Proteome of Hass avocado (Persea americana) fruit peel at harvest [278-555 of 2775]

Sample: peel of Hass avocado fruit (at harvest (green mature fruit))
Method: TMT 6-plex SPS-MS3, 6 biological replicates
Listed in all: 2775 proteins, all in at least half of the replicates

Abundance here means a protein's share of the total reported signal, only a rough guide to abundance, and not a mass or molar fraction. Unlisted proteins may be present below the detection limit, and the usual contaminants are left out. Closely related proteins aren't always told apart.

PaCtg3317g39325-t1_39325 (swissprot: IN2-2 protein): 0.085%; PaCtg0708g29277-t1_29277 (swissprot: 2-Cys peroxiredoxin BAS1-like, chloroplastic): 0.085%; PaChr10g04033-t1_4033 (swissprot: Cytochrome b6-f complex iron-sulfur subunit, chloroplastic): 0.084%; PaChr11g05900-t1_5900 (swissprot: Plastocyanin A, chloroplastic): 0.084%; PaChr12g07752-t1_7752 (swissprot: Malate dehydrogenase, mitochondrial): 0.084%; PaCtg0465g27459-t1_27459 (swissprot: Superoxide dismutase): 0.084%; PaChr10g04616-t1_4616 (swissprot: Glutaredoxin-C1): 0.084%; PaCtg0693g29139-t1_29139 (swissprot: Chlorophyll a-b binding protein 13, chloroplastic): 0.084%; PaChr1g02334-t1_2334 (swissprot: T-complex protein 1 subunit theta): 0.083%; PaChr11g06129-t1_6129 (swissprot: Succinate dehydrogenase subunit 5, mitochondrial): 0.083%; PaChr12g06884-t1_6884 (swissprot: Photosystem II 22 kDa protein 1, chloroplastic): 0.083%; PaChr8g22385-t1_22385 (swissprot: Subtilisin-like protease SBT3.2): 0.083%; PaChr8g22077-t1_22077 (swissprot: Malate dehydrogenase, cytoplasmic): 0.083%; PaChr11g05400-t1_5400 (swissprot: FT-interacting protein 3): 0.083%; PaChr10g04038-t1_4038 (swissprot: Universal stress protein PHOS32): 0.083%; PaChr2g10208-t1_10208 (uncharacterized protein LOC129322004 isoform X2): 0.083%; PaChr4g14757-t1_14757 (swissprot: Catalase isozyme 1): 0.082%; PaChr2g09287-t1_9287 (swissprot: 26S proteasome regulatory subunit S10B homolog B): 0.082%; PaChr12g07881-t1_7881 (swissprot: YTH domain-containing protein ECT2): 0.082%; PaChr10g04689-t1_4689 (swissprot: 26S proteasome regulatory subunit S10B homolog B): 0.082%; PaChr1g02955-t1_2955 (swissprot: 40S ribosomal protein S10-1): 0.082%; PaChr3g12301-t1_12301 (swissprot: 26S proteasome non-ATPase regulatory subunit 11 homolog): 0.082%; PaChr2g08874-t1_8874 (swissprot: IAA-amino acid hydrolase ILR1-like 1): 0.082%.
PaCtg0967g30890-t1_30890 (swissprot: T-complex protein 1 subunit zeta 1): 0.081%; PaChr10g04659-t1_4659 (swissprot: Cell division control protein 48 homolog E): 0.081%; PaCtg0266g26291-t1_26291 (swissprot: Hypersensitive-induced response protein 1): 0.081%; PaChr1g00917-t1_917 (swissprot: Endoplasmin homolog): 0.081%; PaChr11g06295-t1_6295 (swissprot: Stromal 70 kDa heat shock-related protein, chloroplastic): 0.081%; PaChr9g25349-t1_25349 (swissprot: Fumarylacetoacetase): 0.081%; PaChr2g10686-t1_10686 (swissprot: Dihydrolipoyllysine-residue succinyltransferase component of 2-oxoglutarate dehydrogenase complex 2, mitochondrial): 0.081%; PaChr1g00848-t1_848 (swissprot: Fructose-bisphosphate aldolase 2, chloroplastic): 0.08%; PaChr2g09067-t1_9067 (swissprot: Pyrophosphate--fructose 6-phosphate 1-phosphotransferase subunit alpha): 0.08%; PaChr2g08372-t1_8372 (swissprot: Remorin): 0.08%; PaCtg1210g32314-t1_32314 (swissprot: Organellar oligopeptidase A, chloroplastic/mitochondrial): 0.08%; PaChr9g24582-t1_24582 (swissprot: Superoxide dismutase): 0.08%; PaChr6g19122-t1_19122 (swissprot: Phosphoenolpyruvate carboxylase, housekeeping isozyme): 0.079%; PaChr1g00408-t1_408 (swissprot: 60S acidic ribosomal protein P0): 0.079%; PaCtg0713g29308-t1_29308 (swissprot: ATP-dependent zinc metalloprotease FTSH 2, chloroplastic): 0.079%; PaChr5g17540-t1_17540 (swissprot: Patellin-5): 0.079%; PaChr7g20592-t1_20592 (swissprot: Cytochrome c-2): 0.079%; PaCtg3451g39597-t1_39597 (swissprot: CBS domain-containing protein CBSX3, mitochondrial): 0.078%; PaChr1g02892-t1_2892 (swissprot: Caffeic acid 3-O-methyltransferase): 0.078%; PaChr9g24405-t1_24405 (uncharacterized protein LOC7465204 isoform X20): 0.078%; PaChr5g17242-t1_17242 (swissprot: Pyruvate dehydrogenase E1 component subunit alpha, mitochondrial): 0.078%; PaChr4g15458-t1_15458 (swissprot: Pyruvate dehydrogenase E1 component subunit beta-1, mitochondrial): 0.078%; PaChr3g11954-t1_11954 (swissprot: Proteasome subunit alpha type-3): 0.077%.
PaChr10g04547-t1_4547 (swissprot: 2-methylene-furan-3-one reductase): 0.077%; PaChr6g18765-t1_18765 (swissprot: Probable cinnamyl alcohol dehydrogenase 1): 0.077%; PaCtg3216g39127-t1_39127 (swissprot: 40S ribosomal protein S17): 0.077%; PaCtg0389g26980-t1_26980 (swissprot: ATP synthase subunit gamma, mitochondrial): 0.077%; PaChr6g18412-t1_18412 (swissprot: 26S proteasome regulatory subunit 7): 0.077%; PaChr5g17938-t1_17938 (swissprot: Photosystem I reaction center subunit III, chloroplastic): 0.077%; PaChr5g16937-t1_16937 (swissprot: 40S ribosomal protein S2-3): 0.077%; PaChr1g00795-t1_795 (swissprot: Ankyrin repeat domain-containing protein 2A): 0.077%; PaCtg0822g30047-t1_30047 (swissprot: Probable caffeoyl-CoA O-methyltransferase At4g26220): 0.076%; PaCtg0977g30946-t1_30946 (swissprot: ATPase 11, plasma membrane-type): 0.076%; PaChr10g04311-t1_4311 (swissprot: Villin-3): 0.076%; PaChr1g00197-t1_197 (swissprot: Glyceraldehyde-3-phosphate dehydrogenase B, chloroplastic): 0.076%; PaChr5g16822-t1_16822 (swissprot: Mitochondrial outer membrane protein porin 2): 0.076%; PaCtg1105g31693-t1_31693 (swissprot: Photosystem II D2 protein): 0.075%; PaChr6g18367-t1_18367 (swissprot: T-complex protein 1 subunit alpha): 0.075%; PaChr5g16899-t1_16899 (swissprot: 60S ribosomal protein L6): 0.075%; PaChr6g18618-t1_18618 (swissprot: S-formylglutathione hydrolase): 0.075%; PaChr8g21950-t1_21950 (swissprot: 26S proteasome non-ATPase regulatory subunit 2 homolog A): 0.075%; PaCtg1650g34601-t1_34601 (swissprot: Membrane steroid-binding protein 2): 0.075%; PaChr4g14627-t1_14627 (swissprot: Polyphenol oxidase A1, chloroplastic): 0.075%; PaChr12g08035-t1_8035 (swissprot: Alcohol dehydrogenase): 0.074%; PaChr6g19234-t1_19234 (swissprot: ATP synthase subunit beta, chloroplastic): 0.074%; PaChr5g16876-t1_16876 (swissprot: Probable plastid-lipid-associated protein 13, chloroplastic): 0.074%.
PaChr3g13346-t1_13346 (swissprot: Aspartate aminotransferase, cytoplasmic): 0.074%; PaChr1g01559-t1_1559 (swissprot: Nascent polypeptide-associated complex subunit alpha-like protein 1): 0.074%; PaChr6g19065-t1_19065 (swissprot: Probable calcium-binding protein CML13): 0.074%; PaChr6g18762-t1_18762 (uncharacterized protein LOC129895804): 0.073%; PaChr1g01549-t1_1549 (swissprot: Probable carboxylesterase 6): 0.073%; PaChr1g00598-t1_598 (mercator4v5.0: regulatory subunit *(BADC) of polymeric acetyl-CoA carboxylase complex): 0.073%; PaChr2g11357-t1_11357 (swissprot: 6-phosphogluconate dehydrogenase, decarboxylating 3, chloroplastic): 0.072%; PaChr4g14978-t1_14978 (swissprot: Proteasome subunit alpha type-2-A): 0.072%; PaChr10g04927-t1_4927 (swissprot: Dihydrolipoyl dehydrogenase 1, chloroplastic): 0.072%; PaChr3g13592-t1_13592 (swissprot: DNA damage-repair/toleration protein DRT102): 0.072%; PaCtg0148g25737-t1_25737 (swissprot: Heat shock 70 kDa protein 14): 0.072%; PaCtg4119g40693-t1_40693 (swissprot: Proline--tRNA ligase, cytoplasmic): 0.072%; PaChr11g06019-t1_6019 (uncharacterized protein LOC108322205 isoform X1): 0.072%; PaChr12g07929-t1_7929 (mercator4v5.0: component *(PFD6) of Prefoldin co-chaperone complex): 0.071%; PaChr11g06372-t1_6372 (swissprot: L-ascorbate peroxidase T, chloroplastic): 0.071%; PaChr8g22019-t1_22019 (swissprot: RGG repeats nuclear RNA binding protein A): 0.071%; PaCtg2099g36322-t1_36322 (swissprot: Profilin): 0.07%; PaCtg1766g35059-t1_35059 (mercator4v5.0: regulatory factor *(eIF5C) of eIF2 Met-tRNA binding factor activity): 0.07%; PaCtg0944g30740-t1_30740 (swissprot: 26S proteasome regulatory subunit 4 homolog A): 0.07%; PaChr6g19354-t1_19354 (swissprot: 60S acidic ribosomal protein P2B): 0.07%; PaChr3g12555-t1_12555 (swissprot: Glutathione S-transferase F13): 0.07%; PaChr2g09576-t1_9576 (uncharacterized protein LOC105801576): 0.07%; PaChr12g07511-t1_7511 (swissprot: Beta-glucosidase 18): 0.07%.
PaChr11g05607-t1_5607 (uncharacterized protein LOC108335663): 0.07%; PaChr7g20161-t1_20161 (swissprot: Cytochrome c oxidase subunit 6b-3): 0.07%; PaChr5g17129-t1_17129 (swissprot: 26S proteasome regulatory subunit 4 homolog): 0.07%; PaChr2g10941-t1_10941 (swissprot: Dihydropyrimidinase): 0.07%; PaCtg1543g34058-t1_34058 (swissprot: Dihydrolipoyllysine-residue acetyltransferase component 1 of pyruvate dehydrogenase complex, mitochondrial): 0.07%; PaCtg2094g36307-t1_36307 (swissprot: Auxin-repressed 12.5 kDa protein): 0.07%; PaChr5g16037-t1_16037 (swissprot: V-type proton ATPase subunit G): 0.069%; PaCtg0460g27395-t1_27395 (swissprot: Membrane-associated protein VIPP1, chloroplastic): 0.069%; PaChr8g23288-t1_23288 (swissprot: Glyceraldehyde-3-phosphate dehydrogenase GAPA1, chloroplastic): 0.068%; PaChr10g04720-t1_4720 (swissprot: Superoxide dismutase): 0.068%; PaCtg0800g29959-t1_29959 (swissprot: 6-phosphogluconate dehydrogenase, decarboxylating 2): 0.068%; PaChr1g03203-t1_3203 (swissprot: 40S ribosomal protein S3-3): 0.068%; PaChr2g08111-t1_8111 (swissprot: Protein disulfide isomerase-like 2-3): 0.068%; PaChr1g01515-t1_1515 (swissprot: 10 kDa chaperonin, mitochondrial): 0.068%; PaChr2g10186-t1_10186 (swissprot: Heat shock protein 90-6, mitochondrial): 0.068%; PaChr2g10154-t1_10154 (swissprot: Pyrophosphate--fructose 6-phosphate 1-phosphotransferase subunit alpha): 0.068%; PaChr1g01554-t1_1554 (swissprot: Cysteine proteinase inhibitor 12): 0.068%; PaChr2g10626-t1_10626 (uncharacterized protein LOC108339652): 0.068%; PaChr1g01565-t1_1565 (swissprot: Elongation factor 1-beta 1): 0.068%; PaChr3g12295-t1_12295 (swissprot: Pyrophosphate--fructose 6-phosphate 1-phosphotransferase subunit beta): 0.068%; PaChr5g17504-t1_17504 (swissprot: Alanine--tRNA ligase): 0.068%; PaChr7g21555-t1_21555 (swissprot: 60S ribosomal protein L35): 0.067%; PaChr2g08552-t1_8552 (swissprot: Aminopeptidase P1): 0.067%.
PaChr12g07691-t1_7691 (swissprot: Prohibitin-3, mitochondrial): 0.067%; PaChr3g11502-t1_11502 (swissprot: 40S ribosomal protein S9-2): 0.067%; PaChr12g07462-t1_7462 (swissprot: Adenosine kinase 2): 0.067%; PaChr1g00915-t1_915 (swissprot: Glycine-rich protein 2): 0.067%; PaCtg2127g36436-t1_36436 (swissprot: Fructose-bisphosphate aldolase 3, chloroplastic): 0.067%; PaChr2g11085-t1_11085 (swissprot: Ricin B-like lectin R40G3): 0.067%; PaCtg1045g31355-t1_31355 (swissprot: Eukaryotic initiation factor 4A-11): 0.067%; PaChr2g08693-t1_8693 (swissprot: V-type proton ATPase subunit B 1): 0.066%; PaChr11g05427-t1_5427 (heavy metal-associated isoprenylated plant protein 39 isoform X2): 0.066%; PaChr7g20907-t1_20907 (swissprot: Protein disulfide isomerase-like 5-2): 0.066%; PaChr3g12732-t1_12732 (swissprot: Ribulose bisphosphate carboxylase/oxygenase activase 1, chloroplastic): 0.066%; PaChr8g23486-t1_23486 (swissprot: Peptidyl-prolyl cis-trans isomerase CYP19-4): 0.066%; PaChr5g16748-t1_16748 (swissprot: Polyadenylate-binding protein 8): 0.066%; PaChr9g24536-t1_24536 (swissprot: Translationally-controlled tumor protein homolog): 0.066%; PaChr5g17031-t1_17031 (swissprot: Damage-control phosphatase At2g17340): 0.066%; PaChr7g20714-t1_20714 (swissprot: Ras-related protein RABB1c): 0.066%; PaChr5g15642-t1_15642 (swissprot: Malate dehydrogenase, mitochondrial): 0.066%; PaChr5g17433-t1_17433 (swissprot: 60S ribosomal protein L10a-1): 0.066%; PaChr1g03286-t1_3286 (swissprot: T-complex protein 1 subunit zeta 1): 0.065%; PaChr1g03063-t1_3063 (swissprot: GDP-mannose 3,5-epimerase 1): 0.065%; PaChr1g01231-t1_1231 (swissprot: 40S ribosomal protein S3-3): 0.065%; PaCtg4556g41310-t1_41310 (uncharacterized protein LOC108339652): 0.065%; PaChr2g10373-t1_10373 (swissprot: Soluble inorganic pyrophosphatase 6, chloroplastic): 0.065%.
PaChr7g21178-t1_21178 (swissprot: Glyceraldehyde-3-phosphate dehydrogenase GAPCP1, chloroplastic): 0.065%; PaChr2g08613-t1_8613 (swissprot: 26S proteasome regulatory subunit 8 homolog A): 0.065%; PaChr9g25199-t1_25199 (swissprot: Aldehyde dehydrogenase family 7 member A1): 0.065%; PaChr10g05133-t1_5133 (swissprot: Heat shock cognate 70 kDa protein): 0.065%; PaChr2g08316-t1_8316 (swissprot: Coatomer subunit epsilon-1): 0.064%; PaChr5g18172-t1_18172 (swissprot: 26S proteasome non-ATPase regulatory subunit 11 homolog): 0.064%; PaChr7g21195-t1_21195 (uncharacterized protein LOC108450105 isoform X2): 0.064%; PaCtg1929g35636-t1_35636 (swissprot: L-ascorbate peroxidase 3): 0.064%; PaChr7g20787-t1_20787 (swissprot: Enolase 1, chloroplastic): 0.064%; PaChr1g01801-t1_1801 (swissprot: Pyruvate dehydrogenase E1 component subunit beta-1, mitochondrial): 0.064%; PaChr6g19408-t1_19408 (swissprot: 3-ketoacyl-CoA thiolase 2, peroxisomal): 0.064%; PaChr2g08950-t1_8950 (swissprot: Cytochrome b-c1 complex subunit 7): 0.064%; PaChr11g05520-t1_5520 (swissprot: 40S ribosomal protein S4-3): 0.064%; PaChr10g04035-t1_4035 (swissprot: Eukaryotic translation initiation factor 3 subunit B): 0.064%; PaChr3g13587-t1_13587 (swissprot: Tubulin alpha-5 chain): 0.063%; PaChr5g16110-t1_16110 (swissprot: 2-isopropylmalate synthase 2, chloroplastic): 0.063%; PaCtg1334g33001-t1_33001 (swissprot: Succinate dehydrogenase [ubiquinone] flavoprotein subunit 1, mitochondrial): 0.063%; PaChr7g20582-t1_20582 (swissprot: Ras-related protein RABA2a): 0.063%; PaChr7g21552-t1_21552 (uncharacterized protein LOC126660454): 0.063%; PaChr10g04779-t1_4779 (swissprot: Bifunctional protein FolD 2): 0.063%; PaChr3g11624-t1_11624 (swissprot: Leucine aminopeptidase 2, chloroplastic): 0.063%; PaChr3g12397-t1_12397 (swissprot: 40S ribosomal protein S14): 0.063%; PaChr3g13109-t1_13109 (swissprot: 10 kDa chaperonin): 0.062%.
PaChr2g09715-t1_9715 (swissprot: Protein disulfide isomerase-like 1-6): 0.062%; PaChr1g02878-t1_2878 (swissprot: Pyruvate dehydrogenase E1 component subunit alpha-3, chloroplastic): 0.062%; PaChr4g15102-t1_15102 (swissprot: 26S proteasome non-ATPase regulatory subunit 7 homolog A): 0.062%; PaChr2g11032-t1_11032 (swissprot: Adenylylsulfatase HINT1): 0.062%; PaChr3g12688-t1_12688 (swissprot: Branched-chain-amino-acid aminotransferase-like protein 2): 0.062%; PaCtg4004g40530-t1_40530 (swissprot: Elongation factor Tu, mitochondrial): 0.062%; PaChr4g14994-t1_14994 (swissprot: Probable prefoldin subunit 5): 0.062%; PaChr12g07441-t1_7441 (swissprot: 60S ribosomal protein L12): 0.062%; PaChr5g16811-t1_16811 (swissprot: Elongation factor 1-delta 2): 0.062%; PaChr6g19114-t1_19114 (swissprot: Clathrin heavy chain 2): 0.062%; PaChr3g13200-t1_13200 (swissprot: 14-3-3-like protein GF14 iota): 0.061%; PaCtg0309g26611-t1_26611 (swissprot: Gamma aminobutyrate transaminase 3, chloroplastic): 0.061%; PaChr5g16262-t1_16262 (swissprot: 60S ribosomal protein L10a): 0.061%; PaChr3g14010-t1_14010 (swissprot: Dihydrolipoyllysine-residue acetyltransferase component 3 of pyruvate dehydrogenase complex, mitochondrial): 0.061%; PaCtg1337g33027-t1_33027 (swissprot: S-adenosylmethionine synthase 5): 0.061%; PaCtg2194g36636-t1_36636 (swissprot: Pyruvate kinase, cytosolic isozyme): 0.061%; PaCtg3364g39429-t1_39429 (swissprot: Probable serine protease EDA2): 0.061%; PaChr7g20556-t1_20556 (swissprot: 60S ribosomal protein L13-1): 0.061%; PaChr1g02665-t1_2665 (mercator4v5.0: EC_2.2 transferase transferring aldehyde or ketonic group): 0.061%; PaCtg4050g40598-t1_40598 (swissprot: Probable carboxylesterase 8): 0.061%; PaChr12g07644-t1_7644 (swissprot: Dynamin-related protein 5A): 0.061%; PaChr2g09898-t1_9898 (swissprot: Mitochondrial-processing peptidase subunit alpha): 0.061%; PaChr7g20555-t1_20555 (swissprot: 60S ribosomal protein L13-1): 0.061%.
PaChr8g22787-t1_22787 (swissprot: 14-3-3-like protein B): 0.061%; PaChr9g25208-t1_25208 (swissprot: 60S ribosomal protein L27a-3): 0.061%; PaChr2g08853-t1_8853 (swissprot: 60S ribosomal protein L28-2): 0.061%; PaChr10g05108-t1_5108 (swissprot: S-adenosylmethionine synthase 5): 0.06%; PaChr10g04557-t1_4557 (swissprot: Beta carbonic anhydrase 2, chloroplastic): 0.06%; PaCtg0641g28774-t1_28774 (swissprot: Fumarate hydratase 1, mitochondrial): 0.06%; PaChr8g23010-t1_23010 (swissprot: Probable calcium-binding protein CML13): 0.06%; PaChr1g00058-t1_58 (swissprot: Tubulin alpha-1 chain): 0.06%; PaChr2g09927-t1_9927 (swissprot: Elongation factor 1-alpha 1): 0.06%; PaChr2g11210-t1_11210 (swissprot: Glutamine synthetase cytosolic isozyme 2): 0.06%; PaCtg1337g33023-t1_33023 (swissprot: 40S ribosomal protein S14): 0.059%; PaCtg0148g25750-t1_25750 (swissprot: 40S ribosomal protein S18): 0.059%; PaCtg4752g41573-t1_41573 (swissprot: Heavy metal-associated isoprenylated plant protein 39): 0.059%; PaChr12g07727-t1_7727 (swissprot: Ras-related protein RABA1f): 0.059%; PaChr8g23054-t1_23054 (swissprot: T-complex protein 1 subunit alpha): 0.059%; PaCtg0703g29224-t1_29224 (swissprot: ADP,ATP carrier protein 3, mitochondrial): 0.059%; PaChr2g08837-t1_8837 (gluteninhigh molecular weight subunit DX5 isoform X2): 0.059%; PaChr7g20715-t1_20715 (swissprot: Protein DNA-DAMAGE INDUCIBLE 1): 0.059%; PaChr3g12847-t1_12847 (swissprot: 60S ribosomal protein L23A): 0.059%; PaChr1g03268-t1_3268 (swissprot: Dolichyl-diphosphooligosaccharide--protein glycosyltransferase subunit 2): 0.059%; PaChr12g08026-t1_8026 (swissprot: Fatty acid hydroperoxide lyase, chloroplastic): 0.059%; PaChr1g03355-t1_3355 (swissprot: Peroxidase 4): 0.059%; PaChr5g16682-t1_16682 (swissprot: Cytochrome c oxidase subunit 5b-2, mitochondrial): 0.059%.
PaChr12g07594-t1_7594 (swissprot: Valine--tRNA ligase, mitochondrial 1): 0.058%; PaCtg1296g32812-t1_32812 (mercator4v5.0: ribosome docking factor *(MDM38)): 0.058%; PaChr5g16034-t1_16034 (swissprot: Aquaporin PIP2-4): 0.058%; PaChr2g10817-t1_10817 (swissprot: 70 kDa peptidyl-prolyl isomerase): 0.058%; PaCtg0809g29982-t1_29982 (swissprot: Pyrophosphate-energized vacuolar membrane proton pump): 0.058%; PaChr9g24676-t1_24676 (mercator4v5.0: nucleotide exchange factor *(FES1)): 0.058%; PaChr12g07481-t1_7481 (swissprot: ATP synthase gamma chain 1, chloroplastic): 0.058%; PaChr1g03472-t1_3472 (swissprot: Pyruvate decarboxylase 1): 0.058%; PaChr9g25099-t1_25099 (swissprot: Dihydrolipoyllysine-residue acetyltransferase component 4 of pyruvate dehydrogenase complex, chloroplastic): 0.058%; PaChr11g05849-t1_5849 (swissprot: Probable 26S proteasome non-ATPase regulatory subunit 3): 0.058%; PaChr2g10045-t1_10045 (swissprot: Proteasome subunit alpha type-4): 0.058%; PaChr4g14217-t1_14217 (swissprot: Aspartate--tRNA ligase 2, cytoplasmic): 0.058%; PaChr12g07237-t1_7237 (swissprot: Argininosuccinate synthase, chloroplastic): 0.058%; PaChr2g08919-t1_8919 (swissprot: 60S ribosomal protein L22-2): 0.057%; PaChr4g15087-t1_15087 (swissprot: Ras-related protein RABA2a): 0.057%; PaChr1g01127-t1_1127 (swissprot: L-3-cyanoalanine synthase 1, mitochondrial): 0.057%; PaChr9g24029-t1_24029 (swissprot: Elongation factor Tu, mitochondrial): 0.057%; PaChr2g10020-t1_10020 (swissprot: Glutathione S-transferase U17): 0.057%; PaChr4g14280-t1_14280 (swissprot: Coatomer subunit beta-1): 0.057%; PaCtg0822g30045-t1_30045 (swissprot: Probable caffeoyl-CoA O-methyltransferase At4g26220): 0.057%; PaChr2g09978-t1_9978 (swissprot: Chaperonin CPN60-like 2, mitochondrial): 0.057%; PaChr5g16555-t1_16555 (swissprot: 14-3-3-like protein GF14 iota): 0.057%; PaChr4g15062-t1_15062 (swissprot: Protein TIC 40, chloroplastic): 0.057%.
PaChr2g09005-t1_9005 (swissprot: ADP,ATP carrier protein, mitochondrial): 0.057%; PaCtg3344g39384-t1_39384 (swissprot: Heat shock 70 kDa protein 18): 0.057%; PaCtg1711g34851-t1_34851 (swissprot: 60S ribosomal protein L11-1): 0.057%; PaChr10g04575-t1_4575 (swissprot: Phosphoenolpyruvate carboxylase 4): 0.057%; PaChr1g02234-t1_2234 (swissprot: Ubiquitin C-terminal hydrolase 12): 0.057%; PaChr4g14718-t1_14718 (swissprot: ATP-dependent zinc metalloprotease FTSH, chloroplastic): 0.057%; PaChr7g21228-t1_21228 (swissprot: Glutathione S-transferase F9): 0.057%; PaChr3g14148-t1_14148 (mercator4v5.0: EC_3.5 hydrolase acting on carbon-nitrogen bond, other than peptide bond): 0.056%; PaChr1g01360-t1_1360 (swissprot: Ubiquitin receptor RAD23c): 0.056%; PaCtg0827g30083-t1_30083 (swissprot: NADP-dependent glyceraldehyde-3-phosphate dehydrogenase): 0.056%; PaChr7g20981-t1_20981 (swissprot: Glutamate dehydrogenase 1, mitochondrial): 0.056%; PaChr1g03544-t1_3544 (swissprot: Cyclase-like protein 4): 0.055%; PaCtg0375g26917-t1_26917 (swissprot: 18.2 kDa class I heat shock protein): 0.055%; PaCtg0090g25560-t1_25560 (swissprot: ATP synthase subunit b', chloroplastic): 0.055%; PaChr2g10494-t1_10494 (swissprot: Dolichyl-diphosphooligosaccharide--protein glycosyltransferase 48 kDa subunit): 0.055%; PaCtg0402g27051-t1_27051 (swissprot: Chlorophyll a-b binding protein 4, chloroplastic): 0.055%; PaCtg0555g28074-t1_28074 (swissprot: T-complex protein 1 subunit beta): 0.055%; PaChr2g09878-t1_9878 (swissprot: Guanine nucleotide-binding protein subunit beta-like protein): 0.055%; PaChr1g00844-t1_844 (swissprot: Fructose-bisphosphate aldolase 2, chloroplastic): 0.055%; PaChr7g21190-t1_21190 (swissprot: 14 kDa zinc-binding protein): 0.055%; PaCtg2200g36657-t1_36657 (swissprot: 40S ribosomal protein S3a): 0.055%; PaChr8g23100-t1_23100 (swissprot: Acetylornithine deacetylase): 0.055%; PaChr9g24519-t1_24519 (swissprot: 60S ribosomal protein L22-2): 0.055%.
PaChr6g19263-t1_19263 (swissprot: Isocitrate dehydrogenase): 0.054%; PaCtg1114g31735-t1_31735 (swissprot: Ubiquitin carboxyl-terminal hydrolase 14): 0.054%; PaChr10g04097-t1_4097 (swissprot: Proteasome subunit alpha type-1-A): 0.054%; PaChr3g12087-t1_12087 (swissprot: ACT domain-containing protein ACR12): 0.054%; PaChr9g24463-t1_24463 (swissprot: Isocitrate dehydrogenase): 0.054%; PaChr2g08469-t1_8469 (swissprot: Lactoylglutathione lyase): 0.054%; PaChr1g02666-t1_2666 (swissprot: Beta-fructofuranosidase, soluble isoenzyme I): 0.054%; PaCtg0955g30813-t1_30813 (swissprot: ATP-dependent Clp protease proteolytic subunit 5, chloroplastic): 0.054%; PaChr5g17878-t1_17878 (swissprot: Glyceraldehyde-3-phosphate dehydrogenase GAPCP1, chloroplastic): 0.054%; PaCtg0242g26205-t1_26205 (swissprot: Alpha-soluble NSF attachment protein): 0.054%; PaChr11g06379-t1_6379 (uncharacterized protein LOC105797154): 0.054%; PaCtg0241g26161-t1_26161 (swissprot: Calnexin homolog 1): 0.054%; PaChr8g22944-t1_22944 (swissprot: Probable trehalase): 0.054%; PaChr3g13259-t1_13259 (swissprot: Serpin-ZX): 0.053%; PaChr5g16633-t1_16633 (swissprot: Peroxisomal fatty acid beta-oxidation multifunctional protein): 0.053%; PaCtg1773g35085-t1_35085 (swissprot: Plasma membrane ATPase): 0.053%; PaCtg1906g35535-t1_35535 (swissprot: Serpin-ZX): 0.053%; PaCtg1022g31231-t1_31231 (swissprot: Calcium sensing receptor, chloroplastic): 0.053%; PaCtg3722g40099-t1_40099 (mercator4v5.0: EC_1.3 oxidoreductase acting on CH-CH group of donor): 0.053%; PaChr4g15231-t1_15231 (swissprot: Lysine--tRNA ligase): 0.053%; PaChr12g07940-t1_7940 (swissprot: Uncharacterized protein At2g34460, chloroplastic): 0.053%; PaChr10g04925-t1_4925 (swissprot: GTP-binding protein SAR1B): 0.053%; PaChr2g08355-t1_8355 (swissprot: Thioredoxin M1, chloroplastic): 0.053%.
PaCtg0770g29771-t1_29771 (swissprot: 10 kDa chaperonin, mitochondrial): 0.053%; PaChr2g11109-t1_11109 (swissprot: Protein transport protein SEC31 homolog B): 0.053%.